# Candida albicans Class E vacuolar protein-sorting machinery protein HSE1 (HSE1)

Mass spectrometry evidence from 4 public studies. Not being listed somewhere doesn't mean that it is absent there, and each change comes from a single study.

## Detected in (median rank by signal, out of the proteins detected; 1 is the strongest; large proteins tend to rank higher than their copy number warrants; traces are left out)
- cultured cells [rank 1700 of 3600 (3 studies, 1500 to 2000)]
- bone marrow-derived macrophages (Mus musculus with Candida albicans) [rank 5100 of 9300 (1 study)]

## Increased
- Lee medium vs YNB minimal medium [Candida albicans SC5314 cells]: 2.3× (n=4)